**Ino80e (INO80 complex subunit E) in Mus musculus**

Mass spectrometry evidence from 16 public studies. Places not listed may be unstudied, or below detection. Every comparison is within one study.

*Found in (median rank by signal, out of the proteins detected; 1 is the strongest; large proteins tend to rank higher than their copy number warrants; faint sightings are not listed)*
mast cells — #3200 of 6600 (1 study)
pancreatic cancer cells — #3600 of 7100 (1 study)
CD4+ T cells — #3700 of 7100 (3 studies, 2900 to 4800)
microglia — #4100 of 6700 (2 studies, 3700 to 4500)
pluripotent stem cells — #4400 of 7000 (1 study)
Th2 cells — #4600 of 7100 (1 study)
spinal cord stem cell cultures — #5100 of 7700 (1 study)
embryonic fibroblasts — #6000 of 9000 (1 study)

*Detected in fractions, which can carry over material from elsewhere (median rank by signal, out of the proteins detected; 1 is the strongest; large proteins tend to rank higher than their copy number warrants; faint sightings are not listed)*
pluripotent stem cells, chromatin — #1400 of 5600 (1 study)

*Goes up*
activated vs naive — primary B cells from mouse lymph nodes — 3.7× (n=3)
XO vs XX wild type — female 1.8 XX mouse embryonic stem cells — 1.7× (n=6)
wild-type Citrobacter rodentium infection vs uninfected — intestinal epithelial cells isolated from the colon of mice — 1.5× (n=2)
low arginine vs normal arginine medium, both with DMSO — mouse MBEC4 brain microvascular endothelial cells — 2× (n=3)
low arginine vs normal arginine medium, both with GCN2iB — mouse MBEC4 brain microvascular endothelial cells — 1.9× (n=3)

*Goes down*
IgE, IL-4 and IL-33 vs untreated — cultured primary mouse mast cells — 1.5× (n=4)

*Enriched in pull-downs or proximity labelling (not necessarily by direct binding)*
anti-PER2 immunoprecipitation vs IgG control, wild-type extract — immunoprecipitates from liver nuclear extracts of mice — 6.5× (n=2)
anti-PER2 immunoprecipitation from wild-type vs Per1/2 knockout extract — immunoprecipitates from liver nuclear extracts of mice — 3.7× (n=2)